== CAH5 (Carbonic anhydrase), Drosophila melanogaster ==

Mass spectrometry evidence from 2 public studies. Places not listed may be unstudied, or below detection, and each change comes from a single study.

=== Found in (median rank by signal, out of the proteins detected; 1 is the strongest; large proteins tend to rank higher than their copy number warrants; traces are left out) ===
  testis — no. 2500 of 5700 (1 study)

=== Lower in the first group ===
  indirect flight muscles of adult Drosophila melanogaster; salm knockdown vs wild type: 4x (n=2)

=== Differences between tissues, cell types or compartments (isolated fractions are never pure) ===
  Drosophila melanogaster; jump muscle vs flight muscle: 2.9x lower (n=2)